Protein content of the carotid artery in juvenile female rhesus macaques (1 to 343 of 4468)

Carotid artery segments from female rhesus macaques about 3 years old were lysed whole and analysed by label-free data-independent mass spectrometry. Like other elastic arteries, the carotid wall is built from smooth muscle cells and an extracellular matrix of collagens and proteoglycans.

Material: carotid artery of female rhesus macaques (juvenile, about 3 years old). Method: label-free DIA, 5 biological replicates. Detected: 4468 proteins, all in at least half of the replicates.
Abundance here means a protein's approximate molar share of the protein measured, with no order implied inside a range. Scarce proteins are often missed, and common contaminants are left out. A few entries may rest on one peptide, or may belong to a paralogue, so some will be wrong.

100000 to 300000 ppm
  HBB – Hemoglobin subunit epsilon 1

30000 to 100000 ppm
  ACTA2 – Actin, cytoplasmic 1
  ACTB – Actin, cytoplasmic 1
  COL1A2 – Collagen alpha-2(I) chain
  EGK_15803 – Albumin
  H9Z595
  HBA – Hemoglobin subunit alpha

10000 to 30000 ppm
  DCN – Decorin
  EGK_04613 – Collagen alpha-1(III) chain
  FLNA – Filamin-A isoform 2
  LUM – Lumican
  OGN – Mimecan
  TPM1 – Tropomyosin 1
  VIM – Vimentin

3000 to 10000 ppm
  A0A1D5Q8M5
  A0A1D5QPZ4
  A0A1D5QRV5
  A0A1D5QSD3
  A0A1D5QZP3
  A0A1D5R3S0
  A0A1D5R944
  A0A1D5RBZ3
  BGN – Biglycan
  CNN1 – Calponin
  COL6A2 – Collagen alpha-2(VI) chain
  EGK_06583 – Hemoglobin epsilon chain
  F6RL33 – Ig-like domain-containing protein
  GAPDH – Glyceraldehyde-3-phosphate dehydrogenase
  HSPB1 – Heat shock protein beta-1
  MYH11 – Myosin-11
  MYL6 – Myosin light polypeptide 6
  MYL9 – Myosin light chain 9
  PRELP – Prolargin
  TAGLN – Transgelin
  TPM2 – Tropomyosin 2
  TPM4 – Tropomyosin 4
  VCAN – Versican core protein

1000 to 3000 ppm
  A0A1D5Q361
  A0A1D5Q4D3
  A0A1D5Q9B4
  A0A1D5QDB6
  A0A1D5QJJ6
  A0A1D5QP80
  A0A1D5QQZ2
  A0A1D5QYU3
  A0A1D5R3A7
  A0A1D5R9W7
  AHNAK – AHNAK nucleoprotein
  ANXA5 – Annexin
  ANXA6 – Annexin
  APOA1 – Apolipoprotein A-I
  BASP1 – Brain abundant membrane attached signal protein 1
  CKB – Creatine kinase B-type
  COL4A2 – Collagen type IV alpha 2 chain
  COL6A3 – Collagen alpha-3(VI) chain
  DPT – Dermatopontin
  EEF1A1 – Elongation factor 1-alpha
  EGK_00344 – Basement membrane-specific heparan sulfate proteoglycan core protein
  EGK_02692 – Actin-depolymerizing factor
  EGK_13158 – Collagen alpha-1(VI) chain
  EGK_14156 – Caldesmon
  F6QQP0 – Ig-like domain-containing protein
  F7B0T9
  F7DKI0 – Ig-like domain-containing protein
  F7HCD8
  F7HTW4
  FBLN5 – Fibulin-5
  FHL1 – Four and a half LIM domains protein 1
  FMOD – Fibromodulin
  GSN – Gelsolin
  GSTP1 – Glutathione S-transferase
  H1-4 – H1.4 linker histone, cluster member
  H9H2N4
  HACD2 – Very-long-chain (3R)-3-hydroxyacyl-CoA dehydratase
  HAPLN1 – Hyaluronan and proteoglycan link protein 1
  HBA1 – Hemoglobin subunit alpha
  HSPA8 – Heat shock cognate 71 kDa protein
  LOC115945174 – Histone H3
  MPZ – Myelin protein P0
  MYCBP2 – E3 ubiquitin-protein ligase MYCBP2
  MYH10 – Myosin-10
  MYH9 – Myosin-9
  MYL12A – Myosin light chain 12B
  MYO1H – Myosin IH
  PFN1 – Profilin
  PKM2 – Pyruvate kinase
  PTRF – Polymerase I and transcript release factor
  S100A4 – Protein S100
  SERPINA1 – Alpha-1-antitrypsin
  SOD1 – Superoxide dismutase [Cu-Zn]
  SOD3 – Superoxide dismutase [Cu-Zn]
  TF – Serotransferrin
  TLN1 – Talin 1
  TRIMCyp – Peptidyl-prolyl cis-trans isomerase A
  VCL – Vinculin

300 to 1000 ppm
  A0A1D5Q1G9
  A0A1D5Q732
  A0A1D5Q901
  A0A1D5QAU7
  A0A1D5QB71
  A0A1D5QGA5
  A0A1D5QJ12
  A0A1D5QKS9
  A0A1D5QR26
  A0A1D5QS02
  A0A1D5QS47
  A0A1D5QW32
  A0A1D5R1N5
  A0A1D5R999
  ACTN4 – Actinin alpha 4
  ANXA1 – Annexin
  ANXA4 – Annexin
  AOC3 – Amine oxidase
  APOA2 – Apolipoprotein A-II
  ARHGAP31 – Rho GTPase activating protein 31
  ASPN – Asporin
  ATP5F1A – ATP synthase subunit alpha
  ATP5F1B – ATP synthase subunit beta
  CALR – Calreticulin
  CAV1 – Caveolin-1
  CC2D1A – Coiled-coil and C2 domain-containing protein 1A
  CCT3 – T-complex protein 1 subunit gamma
  CFL1 – Cofilin 1
  CLEC3B – C-type lectin domain family 3 member B
  COASY – Bifunctional coenzyme A synthase
  COL14A1 – Collagen alpha-1(XIV) chain
  COL18A1 – Collagen alpha-1(XVIII) chain isoform 2
  COL4A3 – Collagen type IV alpha 3 chain
  EFEMP1 – EGF-containing fibulin-like extracellular matrix protein 1
  EGK_00610 – Adenylyl cyclase-associated protein
  EGK_01542 – Heat shock 70 kDa protein 6
  EGK_01867 – Laminin subunit gamma-1
  EGK_03116 – NADH-cytochrome b5 reductase
  EGK_04781 – Tensin-1
  EGK_04932 – Collagen alpha-3(VI) chain
  EGK_04990 – Protein phosphatase 1 regulatory subunit 7
  EGK_05375 – Malate dehydrogenase
  EGK_12206 – LIM zinc-binding domain-containing protein
  EGK_12957 – Peptidase S1 domain-containing protein
  EGK_13841 – Heterogeneous nuclear ribonucleoproteins A2/B1
  EGK_14422 – Tubulin beta chain
  EHD2 – EH domain containing 2
  ENO1 – phosphopyruvate hydratase
  F6SAK8
  F6SYJ3
  F6TVC3
  F6USS1
  F6XFK1
  F7D7L3 – Ig-like domain-containing protein
  F7FCL8
  F7G304
  FBLN1 – Fibulin-1
  FERMT2 – Fermitin family homolog 2 isoform 2
  FLNB – Filamin B
  FLNC – Filamin C
  FN1 – Fibronectin
  GC – Vitamin D-binding protein
  GK5 – Glycerol kinase 5
  H9H2V9 – Ig-like domain-containing protein
  HBQ1 – Hemoglobin subunit theta 1
  HNRNPK – Heterogeneous nuclear ribonucleoprotein K
  HPX – Hemopexin
  HSP90AB1 – Heat shock protein 90 alpha family class B member 1
  HSPA1B – Heat shock 70 kDa protein 1A/1B
  HSPB6 – Heat shock protein beta-6
  ITGB1 – Integrin beta
  LAMB2 – Laminin subunit beta-2
  LDHA – L-lactate dehydrogenase
  LMOD1 – Leiomodin-1
  LOC700393 – Actin, cytoplasmic 1
  LTBP4 – Latent-transforming growth factor beta-binding protein 4
  MDH2 – Malate dehydrogenase
  MSN – Moesin
  MYH1 – Myosin, heavy chain 1, skeletal muscle, adult
  MYH14 – Myosin heavy chain 14
  MYL1 – Myosin light chain 1/3, skeletal muscle isoform
  MYLK – Myosin light chain kinase, smooth muscle
  MYLK2 – Myosin light chain kinase 2, skeletal/cardiac muscle
  NME2 – Nucleoside diphosphate kinase
  PALLD – Palladin
  PDLIM1 – PDZ and LIM domain 1
  PEBP1 – Phosphatidylethanolamine-binding protein 1
  PGAM1 – Phosphoglycerate mutase
  PGK1 – Phosphoglycerate kinase
  PGM5 – Phosphoglucomutase 5
  PLEKHO1 – Pleckstrin homology domain-containing family O member 1
  PRDX1 – Peroxiredoxin-1
  PRDX2 – Peroxiredoxin-2
  PRDX6 – Peroxiredoxin-6
  PTGIS – Prostacyclin synthase
  PTMS – Parathymosin
  PYGM – Alpha-1,4 glucan phosphorylase
  RAB33B – small monomeric GTPase
  RDX – Radixin
  RPS27A – Ubiquitin-ribosomal protein eS31 fusion protein
  S100A10 – Protein S100-A10
  S100A6 – Protein S100
  SELENBP1 – Methanethiol oxidase
  SLMAP – Sarcolemmal membrane-associated protein
  SMTN – Smoothelin
  SORBS1 – Sorbin and SH3 domain-containing protein 1 isoform 5
  TGFB1I1 – Transforming growth factor beta-1-induced transcript 1 protein
  TGM2 – Protein-glutamine gamma-glutamyltransferase 2
  TLN2 – Talin 2
  TNS1 – Tensin 1
  TPI1 – Triosephosphate isomerase
  TPM3 – Tropomyosin alpha-3 chain isoform 2
  TRAP1 – Heat shock protein 75 kDa, mitochondrial
  TUBB2B – Tubulin beta chain
  VTN – Vitronectin
  WDR1 – WD repeat-containing protein 1
  YWHAZ – 14-3-3 protein zeta/delta
  ZYX – Zyxin

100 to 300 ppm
  A0A059TER6 – Microtubule-associated protein
  A0A1D5Q0H4
  A0A1D5Q5I8
  A0A1D5QIR6
  A0A1D5QNS3
  A0A1D5QS65
  A0A1D5R289
  A0A1D5RC92
  A0A1D5RED3
  A0A1D5REH6
  A0A1D5RJF7
  A2M – Alpha-2-macroglobulin
  ACAA2 – 3-ketoacyl-CoA thiolase, mitochondrial
  ACO2 – Aconitate hydratase, mitochondrial
  ACTR3 – Actin-related protein 3
  AHCY – Adenosylhomocysteinase
  AKR1B10 – Aldo-keto reductase family 1 member B10
  AKR1C1 – Aldo-keto reductase family 1 member C1
  ALDH2 – aldehyde dehydrogenase (NAD(+))
  APOBR – Apolipoprotein B receptor
  ARF1 – ADP-ribosylation factor
  ARPC4 – Actin-related protein 2/3 complex subunit 4
  BLVRB – Flavin reductase (NADPH)
  C10orf116 – Adipose specific 2
  C14H11orf91 – CD59 glycoprotein
  C3 – Complement C3
  C9 – Complement component C9
  CALM3 – EF-hand calcium-binding domain-containing protein 11
  CAPN2 – Calpain-2 catalytic subunit
  CAPZA2 – F-actin-capping protein subunit alpha
  CAT – Catalase
  CCDC92 – Coiled-coil domain containing 92
  CLTC – Clathrin heavy chain
  CLU – Clusterin
  CORO1B – Coronin
  CS – Citrate synthase
  CSTB – Cystatin-B
  CYCS – Cytochrome c
  DES – Desmin
  EGK_06509 – Olfactomedin-like protein 1
  EGK_07399 – Protein AMBP
  EGK_07504 – Collagen alpha-1(XV) chain
  EGK_11172 – Ig-like domain-containing protein
  EGK_11240 – Fibronectin type-III domain-containing protein
  EGK_11809 – Histidine-rich glycoprotein
  EGK_12095 – Serotransferrin
  EGK_16177 – Fibrinogen gamma chain
  EGK_16567 – Microtubule-associated protein 1B
  EGK_18625 – Ig-like domain-containing protein
  EGK_18628 – Ig-like domain-containing protein
  EGK_21311 – Thymosin beta-4
  EHD1 – EH domain-containing protein 1
  EHD4 – EH domain containing 4
  ENO3 – Beta-enolase
  ETFB – Electron transfer flavoprotein subunit beta
  F6QAX2 – Tubulin beta chain
  F6VZ47
  F7BS81
  F7EZT6
  F7F0H8
  F7G7E5
  F7GMW9
  FGA – Fibrinogen alpha chain
  FGB – Fibrinogen beta chain
  GNAI2 – Guanine nucleotide-binding protein G(i) subunit alpha-2
  GNB2 – Guanine nucleotide-binding protein G(I)/G(S)/G(T) subunit beta-2
  GPX3 – Glutathione peroxidase
  GSTM5 – Glutathione S-transferase
  H2AZ1 – Histone H2A
  H9H302 – Immunoglobulin lambda variable 3-9
  HADH – Hydroxyacyl-coenzyme A dehydrogenase, mitochondrial
  HAPLN3 – Hyaluronan and proteoglycan link protein 3
  HRG – Histidine-rich glycoprotein
  HSPA5 – Endoplasmic reticulum chaperone BIP
  HSPD1 – 60 kDa heat shock protein, mitochondrial
  ILK – Scaffold protein ILK
  ITGA1 – Integrin alpha-1
  ITGA8 – Integrin alpha-8
  KATNAL2 – Katanin p60 ATPase-containing subunit A-like 2
  LASP1 – LIM and SH3 domain protein 1
  LDHB – L-lactate dehydrogenase
  LIMS1 – LIM and senescent cell antigen-like-containing domain protein
  LMCD1 – LIM and cysteine-rich domains protein 1
  LOC714689 – Nuclear factor NF-kappa-B p100 subunit
  LOC720791 – Ribonuclease inhibitor
  LOC722929 – Tubulin beta chain
  MACROH2A1 – MacroH2A.1 histone
  MCAM – Cell surface glycoprotein MUC18
  MFGE8 – Lactadherin isoform a
  MT-CO2 – Cytochrome c oxidase subunit 2
  MYADM – Myeloid-associated differentiation marker
  MYO1C – Unconventional myosin-Ic
  NID1 – Nidogen-1
  ORM1 – Alpha-1-acid glycoprotein
  PCBP1 – Poly(rC)-binding protein 1
  PDIA3 – Protein disulfide-isomerase
  PDLIM7 – PDZ and LIM domain protein 7
  PLG – Plasminogen
  PLS3 – Plastin-3
  PPIB – Peptidyl-prolyl cis-trans isomerase
  PPP2CB – Serine/threonine-protein phosphatase
  PRDX5 – Peroxiredoxin-5
  PSMD6 – 26S proteasome non-ATPase regulatory subunit 6
  PYGB – Alpha-1,4 glucan phosphorylase
  RAB1B – small monomeric GTPase
  RAB6A – small monomeric GTPase
  RAC1 – small monomeric GTPase
  RAP1B – small monomeric GTPase
  ROCK2 – Rho-associated protein kinase
  RPS3 – Small ribosomal subunit protein uS3
  RRAS – RAS related
  RTN4 – Reticulon
  S100A11 – Protein S100
  SERPINA3 – Alpha-1-antichymotrypsin
  SERPING1 – Plasma protease C1 inhibitor
  SLC25A3 – Solute carrier family 25 member 3
  SLC25A4 – ADP/ATP translocase
  SLC25A43 – Solute carrier family 25 member 43
  SPTBN1 – Spectrin beta chain
  TALDO1 – Transaldolase
  TGFBI – Transforming growth factor-beta-induced protein ig-h3
  TKT – Transketolase
  TTR – Transthyretin
  TXN – Thioredoxin
  UBE2N – E2 ubiquitin-conjugating enzyme
  VDAC2 – Non-selective voltage-gated ion channel VDAC2
  YWHAB – 14-3-3 protein beta/alpha
  YWHAG – 14-3-3 protein gamma
  YWHAH – 14-3-3 protein eta
  ZNHIT6 – Box C/D snoRNA protein 1

Hemoglobin is the most abundant protein, so much of the signal comes from blood retained in the vessel, along with albumin, transferrin and immunoglobulin. Beyond blood, the list is typical of an artery: types I, III and VI collagen, decorin, lumican, mimecan, biglycan and prolargin, and smooth muscle proteins such as smooth muscle actin, MYH11, calponin and transgelin.